**Xenopus laevis LOC108699444 (E3 ubiquitin-protein ligase RNF213 isoform X1)**

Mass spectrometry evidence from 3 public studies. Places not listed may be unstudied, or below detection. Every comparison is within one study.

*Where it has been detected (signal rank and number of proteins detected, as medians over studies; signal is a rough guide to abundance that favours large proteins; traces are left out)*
  oocytes  #2900 of 5100 (1 study)

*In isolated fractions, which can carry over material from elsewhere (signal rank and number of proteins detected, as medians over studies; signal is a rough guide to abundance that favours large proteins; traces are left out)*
  egg extract, chromatin  #100 of 460 (1 study)

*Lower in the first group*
  dexamethasone (48 h) vs not induced [Xenopus laevis A6-MCI kidney epithelial cells (inducible Multicilin)]: 1.8× (n=3)
  dexamethasone (72 h) vs not induced [Xenopus laevis A6-MCI kidney epithelial cells (inducible Multicilin)]: 1.8× (n=3)